**Bile acids in stool of healthy human adults**

Healthy adult volunteers collected and froze their stool during a study that also sampled the small intestine with ingestible capsules. A targeted assay quantified bile acids in the stool homogenates. In the colon, bacteria remove the glycine or taurine conjugates from bile acids and dehydroxylate the primary bile acids cholic and chenodeoxycholic acid into the secondary bile acids deoxycholic and lithocholic acid.

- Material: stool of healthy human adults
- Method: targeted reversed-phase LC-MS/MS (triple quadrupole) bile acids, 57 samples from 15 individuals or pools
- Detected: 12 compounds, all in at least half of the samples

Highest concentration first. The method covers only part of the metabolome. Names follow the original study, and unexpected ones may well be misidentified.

1. Deoxycholic acid
2. Lithocholic acid
3. Cholic acid
4. Glycochenodeoxycholic acid
5. Glycocholic acid
6. Glycodeoxycholic acid
7. Taurocholic acid
8. Taurochenodeoxycholic acid
9. Taurodeoxycholic acid
10. Glycoursodeoxycholic acid
11. Glycolithocholic acid
12. Tauroursodeoxycholic acid